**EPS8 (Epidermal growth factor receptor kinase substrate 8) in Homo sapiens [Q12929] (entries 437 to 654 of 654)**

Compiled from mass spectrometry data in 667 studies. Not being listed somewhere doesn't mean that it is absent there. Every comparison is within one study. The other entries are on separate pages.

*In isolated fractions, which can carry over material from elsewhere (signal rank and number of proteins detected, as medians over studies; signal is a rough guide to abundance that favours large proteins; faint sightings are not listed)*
iPSC-derived cardiac fibroblast matrix, decellularized extracellular matrix: rank 1600 of 5700 (1 study)
glioblastoma cells, mitochondria-associated membranes: rank 2000 of 7500 (1 study)

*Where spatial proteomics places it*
plasma membrane (UniProt gives cytoplasm and cell cortex): HEK293 cells, CFBE41o- cells, A549 cells
cytosol: SGBS adipocytes, SGBS preadipocytes

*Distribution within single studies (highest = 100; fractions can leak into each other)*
pancreas cancer cell lines 100, biliary tract cancer cell lines 93, large intestine cancer cell lines 91, skin cancer cell lines 89, down to haematopoietic and lymphoid cancer cell lines 21
HCC1937 cells 100, BT-549 cells 96, HCC1187 cells 83, HCC1954 cells 83, down to SK-BR-3 cells 40
liver sinusoidal endothelial cells 100, hepatic stellate cells 72, hepatocytes 10, Kupffer cells 9
foreskin fibroblasts 100, embryoid bodies 27, induced pluripotent stem cells 19
HT-29 cells 100, RKO cells 24, induced pluripotent stem cells 11
foreskin fibroblasts 100, embryoid bodies 38, embryonic stem cells 35
foreskin fibroblasts 100, embryoid bodies 37, embryonic stem cells 27
G-361 cells 100, A375 cells 94, SH-4 cells 68, SK-MEL-1 cells 63, down to RPMI-7951 cells 44
CCRF-SB cells 100, ALL-PO cells 52, COG-LL-356h cells 48, SEM cells 48, down to DND-41 cells 8
SU.86.86 cells 100, KYSE-270 cells 26, COR-L24 cells 11, TT cells 2
Caco-2 cells membranes 100, PNT2 cells membranes 25
iPSC-derived endothelial cells 100, HUVEC 25, induced pluripotent stem cells 12
RPE1 cells 100, HCT116 cells 81, U2OS cells 40, HEK293T cells 32
PLC/PRF/5 cells 100, SNU-387 cells 74, HLE cells 61, Hep3B cells 50, down to HuH-6 cells 3
SK-MEL-2 cells 100, NCI-H1975 cells 93, LPS141 cells 66, SK-MEL-147 cells 53, down to NCI-H2030 cells 12
HPAC cells 100, AsPC-1 cells 77, SW1990 cells 24, PANC-1 cells 12, down to Panc 10.05 cells 10
GAMG cells 100, HepG2 cells 58, A549 cells 37, HEK293 cells 36, down to Jurkat cells 5
PLC/PRF/5 cells 100, SNU-387 cells 73, HLE cells 61, Hep3B cells 50, down to Huh-6 cells 3
NCI-H1975 cells culture medium 100, NCI-H1437 cells culture medium 38, NCI-H23 cells culture medium 12
OVSAHO cells 100, JHOC-5 cells 88, CaOV3 cells 30, SK-OV-3 cells 29, down to NIH:OVCAR-3 cells 20
fractions of DiFi cells: extracellular vesicles 100
fractions of MDA-MB-231 cells: small extracellular vesicles 100, motile vesicles 39, large extracellular vesicles 32, blebbisomes 30

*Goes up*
22Rv1 prostate cancer cells vs benign RWPE-1 cells, both in MEM [human 22Rv1 prostate cancer cells vs human RWPE-1 benign prostate epithelial cells]: 1.7x (n=3)
dBET6-resistant vs parental [human A1847 ovarian cancer cells]: 2.3x (n=4)
dexamethasone (1 µM, 48 h) vs untreated [human A549 lung adenocarcinoma cells]: 1.7x (n=4)
BT-549 triple-negative breast cancer cells vs non-tumorigenic MCF-10A cells [human BT-549 breast cancer cells vs human MCF-10A breast epithelial cells]: 3.4x (n=9)
primary colorectal cancer tumour vs normal colon tissue [formalin-fixed paraffin-embedded tissue from colorectal cancer patients]: 2.8x (n=16)
colorectal cancer tumor vs adjacent normal tissue [colon tissue from colorectal cancer patients]: 1.7x (n=45)
goblet cells vs stem cells [goblet cells of human colon organoids grown in vitro vs stem cells of human colon organoids grown in vitro]: 1.6x (n=3)
cortical organoids (IDMA medium) vs undifferentiated iPSCs [10-week cortical organoids differentiated from human induced pluripotent stem cells vs human induced pluripotent stem cells (UCLiOO017-A-1 line)]: quantified only in IDMA organoid (n=3)
cortical organoids (BrainPhys medium) vs undifferentiated iPSCs [10-week cortical organoids differentiated from human induced pluripotent stem cells vs human induced pluripotent stem cells (UCLiOO017-A-1 line)]: quantified only in BrainPhys organoid (n=3)
Torin plus CK2 inhibitor vs Torin alone [cultured human cells (FamB set)]: 1.4x (n=4)
embryoid body differentiation vs undifferentiated stem cells [embryoid bodies differentiated from human HS980 embryonic stem cells vs human HS980 embryonic stem cells]: 1.3x (n=3)
neoplastic parenchyma vs histologically healthy acinar parenchyma [microdissected parenchymal regions of pancreas from pancreatic ductal adenocarcinoma patients]: 2.5x (n=9)
CSC-enriched spheroids in serum-free 3D culture vs adherent parental cells in serum-containing medium [human HCT116 colorectal cancer cells]: 1.9x (n=3)
SDHA knockout vs control [human HEK293 cells]: 1.5x (n=3)
14 days on 3D PDMS scaffolds vs day 0 [CD34-positive hematopoietic stem cells from mobilized peripheral blood of healthy donors, expanded in vitro]: 1.8x (n=4)
day 1 vs day 0 of neuronal differentiation [H9 human embryonic stem cells differentiating into induced neurons by NGN2 induction]: 1.7x (n=2)
day 2 vs day 0 of neuronal differentiation [H9 human embryonic stem cells differentiating into induced neurons by NGN2 induction]: 1.4x (n=2)
day 4 vs day 0 of neuronal differentiation [H9 human embryonic stem cells differentiating into induced neurons by NGN2 induction]: 2.8x (n=2)
day 6 vs day 0 of neuronal differentiation [H9 human embryonic stem cells differentiating into induced neurons by NGN2 induction]: 3.3x (n=2); this study has 3 more such comparisons
day 60 vs day 5 of maturation, wild type [human iPSC-derived cardiomyocytes]: 11x (n=3)
day 60 vs day 5 of maturation, cTnC D65A mutant [human iPSC-derived cardiomyocytes]: 60x (n=3)
iPSC-derived endothelial cells (day 21) vs undifferentiated iPSCs [human iPSC-derived endothelial cells vs human induced pluripotent stem cells]: 6.3x (n=3)
basal-out suspension culture vs Matrigel culture, both in differentiation medium for 6 days [human jejunal enteroids derived from adult stem cells]: 2.3x (n=4)
apical-out suspension culture vs Matrigel culture, both in differentiation medium for 6 days [human jejunal enteroids derived from adult stem cells]: 2.1x (n=4)
hepatocellular carcinoma tumor vs adjacent non-tumor tissue [liver tissue from patients with hepatocellular carcinoma]: 2x (n=124)
co-culture with neural progenitor cells vs spheroids alone [human MCF-7 breast cancer cells FACS-sorted from 3D spheroids]: 1.3x (n=4)
doxycycline-induced EWSR1-FLI1 knockdown vs untreated [human MHH-ES-1 Ewing sarcoma cells with doxycycline-inducible EWSR1-FLI1 shRNA]: 1.9x (n=3)
PMA (96 h) vs untreated [human MO3.13 oligodendroglial cell line]: 1.6x (n=3)
PMA vs untreated [human MO3.13 oligodendroglial cell line]: 2.2x (n=3)
radioresistant OE33R vs parental radiosensitive OE33P [human OE33 oesophageal adenocarcinoma cells]: 1.5x (n=4)
pancreatic ductal adenocarcinoma vs normal [formalin-fixed paraffin-embedded pancreas tissue from people]: quantified only in ductal adenocarcinoma (n=9)
day 59 duct-like organoids vs day 13 pancreatic progenitors [pancreatic cells differentiated in vitro from human embryonic stem cell line HUES8]: 1.7x (n=3)
500 nM brequinar (7 days) vs DMSO [human PaTu-8902 pancreatic cancer cells]: 2x (n=3)
5 uM brequinar (7 days) vs DMSO [human PaTu-8902 pancreatic cancer cells]: 3x (n=3)
PC3 prostate cancer cells vs benign RWPE-1 cells, both in MEM [human PC3 prostate cancer cells vs human RWPE-1 benign prostate epithelial cells]: 2.4x (n=3)
day 8 vs day 0 of neuronal induction, 2D culture [human ReNcell neural stem cells differentiated into neurons]: 1.7x (n=2)
day 18 vs day 0 of neuronal induction, 2D culture [human ReNcell neural stem cells differentiated into neurons]: 1.7x (n=2)
day 3 vs day 0 of neuronal induction, 3D culture [human ReNcell neural stem cells differentiated into neurons]: 1.5x (n=2)
day 8 vs day 0 of neuronal induction, 3D culture [human ReNcell neural stem cells differentiated into neurons]: 1.5x (n=2)
day 18 vs day 0 of neuronal induction, 3D culture [human ReNcell neural stem cells differentiated into neurons]: 1.8x (n=2)
48 h after enzymatic dissociation vs undissociated monolayer [human induced pluripotent stem cell-derived retinal pigment epithelium monolayers]: 1.4x (n=3)
FT671 vs DMSO, undifferentiated [human SH-SY5Y neuroblastoma cells]: 3.2x (n=3)
MZ1-resistant vs parental [human SUM159 breast cancer cells]: 2.3x (n=4)
SW620 vs SW480 cells [human SW620 colorectal adenocarcinoma cells vs human SW480 colorectal adenocarcinoma cells]: 1.5x (n=3)
semantic dementia vs non-demented controls [laser-microdissected grey matter of temporal cortex from human post-mortem brain]: 1.6x (n=22)
CKD stage 5 vs healthy controls [urine of adult people]: 3.9x (n=6)
CKD stage 5 vs CKD stage 1 [urine of adult people]: 4.2x (n=9)

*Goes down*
adrenocortical tumour vs normal adrenal tissue [adrenal gland tissue from children]: 1.9x (n=32)
triple-negative breast tumor vs matched adjacent non-tumor tissue [surgically resected breast tissue from patients with triple-negative breast cancer]: 2.2x (n=9)
CD44 siRNA knockdown vs control [human BT-20 breast cancer cells]: 1.5x (n=3)
FBL knockdown vs scrambled control, 96 h [cultured human cells]: 1.3x (n=3)
120 days of differentiation vs undifferentiated stem cells [human neocortex-derived neuroepithelial stem cell cultures]: 1.9x (n=2)
rosiglitazone vs solvent control [adipocytes differentiated in culture from stromal vascular fraction cells of human subcutaneous adipose tissue]: 1.7x (n=7)
Barrett's esophagus vs normal esophagus [esophageal biopsies from humans]: 2.5x (n=5)
HCMV infection (48 h) vs mock, in wild-type cells [human HFF-1 foreskin fibroblasts]: 1.7x (n=4)
HCMV infection (72 h) vs mock, in wild-type cells [human HFF-1 foreskin fibroblasts]: 1.9x (n=4)
HCMV infection (48 h) vs mock, in ZAP knockout cells [human HFF-1 foreskin fibroblasts]: 1.8x (n=4)
HCMV infection (72 h) vs mock, in ZAP knockout cells [human HFF-1 foreskin fibroblasts]: 2.1x (n=4)
CD44 siRNA knockdown vs control [human Hs578T breast cancer cells]: 1.8x (n=3)
PSTK knockout vs wild type [human HT-1080 cells]: 4.2x (n=5)
PSTK knockout vs wild type, both treated with BSO [human HT-1080 cells]: 3.2x (n=5)
ionizing radiation-induced senescence vs proliferating cells [human hTERT RPE-1 retinal pigment epithelial cells]: 1.7x (n=4)
replicative senescent vs proliferative [NP-40-insoluble fraction of human IMR90 lung fibroblasts]: 1.6x (n=4)
replicative senescent vs proliferative, both ATP-supplemented [NP-40-insoluble fraction of human IMR90 lung fibroblasts]: 1.6x (n=4)
iPSC 201B7 vs parental dermal fibroblasts [human induced pluripotent stem cells 201B7 vs human dermal fibroblasts HDF1388 in culture]: 32x (n=3)
Crohn's disease vs healthy control [intestinal biopsies (ileum or colon) from newly diagnosed, treatment-naive patients and healthy controls]: 1.9x (n=67)
JC polyomavirus infection (day 21) vs mock infection [small extracellular vesicles from the supernatant of human iPSC-derived astrocytes]: 1.5x (n=4)
passage 0 vs day 17 of differentiation [human induced pluripotent stem cells differentiated into keratinocytes in culture]: 2.2x (n=5)
IFNγ plus LPS (48 h) vs untreated [macrophages differentiated from human induced pluripotent stem cells]: 2.7x (n=3)
IFNγ plus LPS vs IL-4 (48 h) [macrophages differentiated from human induced pluripotent stem cells]: 2.5x (n=3)
LPS (24 h) vs unstimulated [human iPSC-derived macrophages (KOLF2 line) differentiated in culture]: 1.7x (n=3)
day 7 of neuronal differentiation vs undifferentiated iPSCs [human KOLF2.1J iPSCs differentiated into neurons in culture]: 1.6x (n=5)
day 14 of neuronal differentiation vs undifferentiated iPSCs [human KOLF2.1J iPSCs differentiated into neurons in culture]: 2.1x (n=5)
differentiation day 1 (24 h) vs proliferating myoblasts (day -1) [immortalized human KM155C25 skeletal muscle satellite cells]: 1.4x (n=3)
differentiation day 2 (48 h) vs proliferating myoblasts (day -1) [immortalized human KM155C25 skeletal muscle satellite cells]: 1.6x (n=3)
differentiation day 3 (72 h) vs proliferating myoblasts (day -1) [immortalized human KM155C25 skeletal muscle satellite cells]: 1.8x (n=3)
differentiation day 4 (96 h) vs proliferating myoblasts (day -1) [immortalized human KM155C25 skeletal muscle satellite cells]: 1.8x (n=3)
squamous cell carcinoma vs adenocarcinoma [early-stage non-small cell lung cancer tumours]: 1.4x (n=32)
large cell carcinoma vs adenocarcinoma [early-stage non-small cell lung cancer tumours]: 1.4x (n=22)
TGF-β1 vs untreated [human LX-2 hepatic stellate cell line lysates]: 1.5x (n=6)
tamoxifen-resistant (TAMR) vs parental, both serum-starved and unstimulated [human MCF7 breast cancer cells]: 3.5x (n=3)
tamoxifen-resistant (TAMR) cells with 4-hydroxytamoxifen vs parental cells in normal medium [human MCF7 breast cancer cells]: 2.2x (n=3)
cisplatin-resistant vs cisplatin-sensitive [human MDA-MB-231 triple-negative breast cancer cells]: 1.5x (n=3)
differentiation medium vs proliferation medium [immortalized human skeletal muscle cells (7304.1 line) in differentiation medium vs immortalized human skeletal muscle cells (7304.1 line) in proliferation medium]: 1.6x (n=3)
RMC-7977 (168 h) vs DMSO [human PANC-1 pancreatic cancer cells]: 1.9x (n=3)
diclofenac (6 h) vs untreated [primary human hepatocytes in culture]: 1.6x (n=3)
10 µM TBBPS vs DMSO (8 days) [in vitro differentiated human SGBS adipocytes]: 1.7x (n=4)
10 µM TCBPS vs DMSO (8 days) [in vitro differentiated human SGBS adipocytes]: 1.7x (n=4)
10-fold excess cysteine vs complete medium (24 h) [human SKBR3 cells]: 1.7x (n=3)
laminar shear stress vs static [human umbilical vein endothelial cells (HUVEC) cultured under flow or static conditions]: 1.6x (n=4)
laminar vs oscillatory shear stress [human umbilical vein endothelial cells (HUVEC) cultured under flow or static conditions]: 1.6x (n=4)
aging vs control [human WI-38 fibroblast cells]: 1.7x

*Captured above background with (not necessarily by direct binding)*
CAR-BirA BioID vs control construct [streptavidin pull-downs from human 16HBE bronchial epithelial cells]: quantified only in CAR-BirA (n=4)
CD9-TurboID vs cytosolic TurboID, 30 min biotin [streptavidin pull-downs of biotinylated proteins from CD9-knockout human A549 lung epithelial cells]: quantified only in CD9 uninfected 30 min (n=3)
CD9-TurboID vs cytosolic TurboID, 60 min biotin [streptavidin pull-downs of biotinylated proteins from CD9-knockout human A549 lung epithelial cells]: quantified only in CD9 uninfected 60 min (n=3)
CD9-TurboID vs cytosolic TurboID, 240 min biotin [streptavidin pull-downs of biotinylated proteins from CD9-knockout human A549 lung epithelial cells]: 18x (n=3)
EPHB6-BirA*-FLAG pull-down vs YFP-BirA*-FLAG control [streptavidin pull-downs from human Flp-In T-REx HEK293 cells expressing BirA* fusion proteins, treated with tetracycline and biotin]: 11x (n=3)
EHMT2-BirA*Flag pull-down vs BirA*Flag alone [streptavidin pull-downs from human HEK293 cells]: 3.5x (n=3)
LYN-miniTurbo pull-down vs GFP-miniTurbo, both DMSO [streptavidin pull-downs of miniTurbo proximity labelling in human Flp-In T-REx 293 cells]: 4.4x (n=3)
TurboID-TMEM192 vs cytosolic TurboID-NES, both after starvation and replenishment [streptavidin pull-downs of biotinylated proteins from human Flp-In T-REx 293 cells expressing TurboID fusions]: quantified only in TMEM192 replenished (n=3)
PSMC2-BirA* pull-down vs BirA* alone [streptavidin pull-downs from human HEK293T (Flp-In T-REx 293) cells with tetracycline-induced expression of the biotin ligase BirA*, grown with biotin]: 5.1x (n=4)
EPHA2-BirA*-FLAG BioID vs YFP-BirA*-FLAG control [streptavidin pull-downs from human HEK293 T-REx cells expressing BirA*-FLAG fusions, induced with tetracycline and treated with biotin]: 5.6x (n=3)
BirA*-KRasG12V pull-down vs BirA* alone, cells on plastic dishes [streptavidin pull-downs from a human pancreatic cell line (KP4, Suit-2 or h6c7) expressing BirA* constructs]: quantified only in KRas plastic (n=3)

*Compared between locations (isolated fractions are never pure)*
late vs early endosomes, infected without amphotericin B [Homo sapiens A549 cells]: 2.7x lower (n=3)
anion exchange late peak vs protein extract [guanidine-HCl extracts of thoracic aortic aneurysm tissue from patients]: 7.2x lower (n=4)
heparin cation exchange peak vs protein extract [guanidine-HCl extracts of thoracic aortic aneurysm tissue from patients]: 6.6x higher (n=4)
isolated cerebral vessels vs bulk cortical tissue [cortical brain tissue of healthy adult humans]: 4.2x higher (n=4)
heavy EVs vs small EVs [conditioned medium of human DiFi colorectal cancer cells grown in a 3D hollow-fiber bioreactor]: quantified only in Small EVs (n=4)
non-vesicular fraction vs small EVs [conditioned medium of human DiFi colorectal cancer cells grown in a 3D hollow-fiber bioreactor]: quantified only in Small EVs (n=4)
fibroblasts vs iPSCs [Homo sapiens]: 5.2x higher (n=3)
foreskin fibroblasts vs H9 embryonic stem cells [Homo sapiens]: 2.9x higher (n=3)
foreskin fibroblasts vs HS980 embryonic stem cells [Homo sapiens]: 3.7x higher (n=3)
nuclear vs cytoplasmic fraction, mock-infected [Homo sapiens foreskin fibroblasts]: 9.1x lower (n=3)
immortalized HCMEC/D3 cells vs primary HBMVEC [Homo sapiens]: 12x higher (n=3)
hepatic stellate cells vs hepatocytes [Homo sapiens]: 6.7x higher (n=3)
HepG2 cells vs PH5CH hepatocytes [Homo sapiens]: 1.7x higher (n=3)
HLE cells vs PH5CH hepatocytes [Homo sapiens]: 3x higher (n=3)
HT-29 cells vs iPSCs [Homo sapiens]: 8.9x higher (n=3)
KURAMOCHI vs OVSAHO cells [Homo sapiens]: 6.9x lower (n=6)
liver sinusoidal endothelial cells vs hepatocytes [Homo sapiens]: 10x higher (n=3)
MoVes vs small EVs [extracellular vesicles from human MDA-MB-231 breast cancer cells]: 2.5x lower (n=3)
RKO cells vs iPSCs [Homo sapiens]: 2.2x higher (n=3)
small extracellular vesicles vs cell lysate [human SW480 colorectal cancer cells]: 27x higher (n=3)
large extracellular vesicles vs cell lysate [human SW480 colorectal cancer cells]: 19x higher (n=3)
small extracellular vesicles vs cell lysate [human SW620 colorectal cancer cells]: quantified only in SW620 sEV (n=3)
large extracellular vesicles vs cell lysate [human SW620 colorectal cancer cells]: quantified only in SW620 lEV (n=3)
small membrane-bound remnants vs cell lysate [human SW620 colorectal cancer cells]: quantified only in SW620 sMB-R (n=3)

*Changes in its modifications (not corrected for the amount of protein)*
K334 acetylation (Q12929): MS-275 (3 µM, 24 h) vs untreated [human HAP1 cells]: 1.6x higher (n=3)
K336 acetylation (Q12929): MS-275 (3 µM, 24 h) vs untreated [human HAP1 cells]: 1.4x higher (n=3)
S203 phosphorylation (Q12929): 10% serum (10 min) vs untreated [human cardiac myocytes (HCM) in culture]: 4.3x higher (n=4)
S203 phosphorylation (Q12929): 10% serum (10 min) vs untreated [human ML-1 cells]: 55x higher (n=4)
S298 phosphorylation (Q12929): vvDD-IL2 vaccinia virus infection vs mock [human PANC-1 pancreatic carcinoma cells]: 1.4x higher (n=4)
S476 phosphorylation (Q12929): 10% serum (10 min) vs untreated [human DLD-1 cells]: 1.7x higher (n=4)
S476 phosphorylation (Q12929): 10% serum (10 min) vs untreated [human HaCaT cells]: 7.3x higher (n=4)
S476 phosphorylation (Q12929): 10% serum (10 min) vs untreated [human MIA PaCa-2 cells]: 2.1x higher (n=4)
S476 phosphorylation (Q12929): 2 µM rosiglitazone vs solvent control [differentiated human SGBS adipocytes at day 12]: 3.2x lower (n=4)
S55 and/or S58 phosphorylation (Q12929): okadaic acid vs untreated [human retinal pigment epithelial cells]: 2.1x higher (n=3)
S574 phosphorylation (Q12929): 10% serum (10 min) vs untreated [human cardiac myocytes (HCM) in culture]: 1.8x higher (n=4)
S58 phosphorylation (Q12929): RICTOR shRNA vs scrambled shRNA, both after ionizing irradiation [human ACHN kidney cancer cells with RICTOR shRNA vs human ACHN kidney cancer cells with scrambled shRNA]: 14x higher (n=4)
S58 phosphorylation (Q12929): 10% serum (10 min) vs untreated [human DLD-1 cells]: 3.3x higher (n=4)
S58 phosphorylation (Q12929): 10% serum (10 min) vs untreated [human HaCaT cells]: 4.2x higher (n=4)
S58 phosphorylation (Q12929): 10% serum (10 min) vs untreated [human ML-1 cells]: 1.7x higher (n=4)
S625 phosphorylation (Q12929): 2 µM rosiglitazone vs solvent control [differentiated human SGBS adipocytes at day 12]: quantified only in solvent (n=4)
S625 phosphorylation (Q12929): differentiated adipocytes (solvent) vs preadipocytes [differentiated human SGBS adipocytes at day 12 vs human SGBS preadipocytes]: 23x higher (n=4)
S659 phosphorylation (Q12929): differentiated adipocytes (solvent) vs preadipocytes [differentiated human SGBS adipocytes at day 12 vs human SGBS preadipocytes]: 1.7x lower (n=4)
S659 phosphorylation (Q12929): LB-100 (4 µM, 12 h) vs untreated [human SW-480 colorectal adenocarcinoma cells]: 1.9x lower (n=4)
S661 phosphorylation (Q12929): differentiated adipocytes (solvent) vs preadipocytes [differentiated human SGBS adipocytes at day 12 vs human SGBS preadipocytes]: 1.7x lower (n=4)
S661 phosphorylation (Q12929): MRTX1257 (24 h) vs DMSO [human SW837 colorectal cancer cells]: 1.4x higher (n=4)
S661 phosphorylation (Q12929): MRTX1257 (72 h) vs DMSO [human SW837 colorectal cancer cells]: 1.7x higher (n=4)
S662 phosphorylation (Q12929): monkeypox virus infection (24 h) vs mock [human foreskin fibroblast HFF-1 cells]: 1.6x lower (n=5)
S662 phosphorylation (Q12929): cisplatin for 24 h vs untreated, V5-CT45 cells [human OVCAR5 ovarian cancer cells]: 2.3x higher (n=4)
S662 phosphorylation (Q12929): okadaic acid vs untreated [human retinal pigment epithelial cells]: 1.5x lower (n=3)
S662 phosphorylation (Q12929): LB-100 (4 µM, 12 h) vs untreated [human SW-480 colorectal adenocarcinoma cells]: 1.7x lower (n=4)
S667 phosphorylation (Q12929): HBSS starvation (1 h) vs fed DMEM [human A549 cells]: 5.3x lower (n=6)
S667 phosphorylation (Q12929): copanlisib plus subasumstat (24 h) vs vehicle control (24 h) [human pancreatic ductal adenocarcinoma cells]: 1.6x higher (n=3)
S672 phosphorylation (Q12929): 10% serum (10 min) vs untreated [human DLD-1 cells]: 2.7x lower (n=4)
S672 phosphorylation (Q12929): 10% serum (10 min) vs untreated [human ML-1 cells]: 7.9x lower (n=4)
S685 phosphorylation (Q12929): 10% serum (10 min) vs untreated [human DLD-1 cells]: 2.5x higher (n=4)
S685 phosphorylation (Q12929): 10% serum (10 min) vs untreated [human HaCaT cells]: 2.5x higher (n=4)
S685 phosphorylation (Q12929): Salmonella infection (30 min) vs uninfected [human HCT116 cells]: 1.6x higher (n=3)
S685 phosphorylation (Q12929): glucagon vs vehicle [human hepatocellular carcinoma cells, phosphopeptide-enriched]: 3.6x higher (n=4)
S685 phosphorylation (Q12929): monkeypox virus infection (12 h) vs mock [human foreskin fibroblast HFF-1 cells]: 3.2x higher (n=5)
S685 phosphorylation (Q12929): 10% serum (10 min) vs untreated [human ML-1 cells]: 2x higher (n=4)
S685 phosphorylation (Q12929): copanlisib plus subasumstat (24 h) vs vehicle control (24 h) [human pancreatic ductal adenocarcinoma cells]: 1.4x higher (n=3)
S685 phosphorylation (Q12929): USP7 inhibitor (2 h) vs untreated [human retinal pigment epithelial cells]: 1.4x higher (n=3)
S685 phosphorylation (Q12929): USP7 inhibitor (4 h) vs untreated [human retinal pigment epithelial cells]: 1.4x higher (n=2)
S685 phosphorylation (Q12929): okadaic acid vs untreated [human retinal pigment epithelial cells]: 1.4x higher (n=3)
S685 phosphorylation (Q12929): 2 µM rosiglitazone vs solvent control [differentiated human SGBS adipocytes at day 12]: 1.7x lower (n=4)
S787 phosphorylation (Q12929): 10% serum (10 min) vs untreated [human ML-1 cells]: 39x lower (n=4)
S787 phosphorylation (Q12929): DYRK1B-SFB overexpression (doxycycline, 36 h) vs DYRK1B control line [human RPE1 epithelial cells]: 1.8x lower (n=2)
T223 phosphorylation (Q12929): 10% serum (10 min) vs untreated [human cardiac myocytes (HCM) in culture]: 2.2x higher (n=4)
T223 phosphorylation (Q12929): 10% serum (10 min) vs untreated [human HaCaT cells]: 2.7x higher (n=4)
T223 phosphorylation (Q12929): Salmonella infection (30 min) vs uninfected [human HCT116 cells]: 2.6x lower (n=3)
T223 phosphorylation (Q12929): DYRK1A(WT)-SFB overexpression vs parental [human RPE-1 retinal pigment epithelial cells]: 1.6x higher (n=4)
T317 phosphorylation (Q12929): 10% serum (10 min) vs untreated [human HaCaT cells]: 1.9x higher (n=4)
T317 phosphorylation (Q12929): Salmonella infection (30 min) vs uninfected [human HCT116 cells]: 1.8x lower (n=3)
T317 phosphorylation (Q12929): vvDD-IL2 vaccinia virus infection vs mock [human PANC-1 pancreatic carcinoma cells]: 1.5x lower (n=4)
T605 phosphorylation (Q12929): vvDD-IL2 vaccinia virus infection vs mock [human PANC-1 pancreatic carcinoma cells]: 1.5x lower (n=4)
T620 phosphorylation (Q12929): 10% serum (10 min) vs untreated [human cardiac myocytes (HCM) in culture]: 3.1x lower (n=4)
T620 phosphorylation (Q12929): cisplatin for 24 h vs untreated, V5-CT45 cells [human OVCAR5 ovarian cancer cells]: 1.9x higher (n=4)
T629 phosphorylation (Q12929): 10% serum (10 min) vs untreated [human cardiac myocytes (HCM) in culture]: 4.8x higher (n=4)
T629 phosphorylation (Q12929): 10% serum (10 min) vs untreated [human DLD-1 cells]: 7x higher (n=4)
T629 phosphorylation (Q12929): 10% serum (10 min) vs untreated [human HaCaT cells]: 17x higher (n=4)
T629 phosphorylation (Q12929): 10% serum (10 min) vs untreated [human ML-1 cells]: 11x higher (n=4)
T629 phosphorylation (Q12929): cisplatin for 24 h vs untreated, V5-CT45 cells [human OVCAR5 ovarian cancer cells]: 3.2x higher (n=4)
T699 phosphorylation (Q12929): Salmonella infection (30 min) vs uninfected [human HCT116 cells]: 2.4x lower (n=3)
Y252 phosphotyrosine (Q12929): ETC-159 (56 h) vs vehicle [orthotopic xenograft tumours of human HPAF-II pancreatic cancer cells in NSG mice]: 2x higher (n=5)
Y525 phosphorylation (Q12929): osimertinib-resistant AZR3 vs sensitive parental, both DMSO-treated [human H1975 lung adenocarcinoma cells]: 1.6x lower (n=3)
Y525 phosphorylation (Q12929): osimertinib-resistant AZR4 vs sensitive parental, both DMSO-treated [human H1975 lung adenocarcinoma cells]: 2.1x lower (n=3)
Y525 phosphorylation (Q12929): regorafenib, selumetinib, vemurafenib and GDC-0994 combination vs vehicle [human SW620 colorectal carcinoma cells]: 1.8x lower (n=2)
Y774 phosphorylation (Q12929): pancreatic tumor vs non-tumor tissue [human pancreatic tissue]: 30x higher (n=15)
Y774 phosphorylation (Q12929): Src expression vs mock [human SW620 colon cancer cells transduced with retroviral vectors]: 6.9x higher (n=2)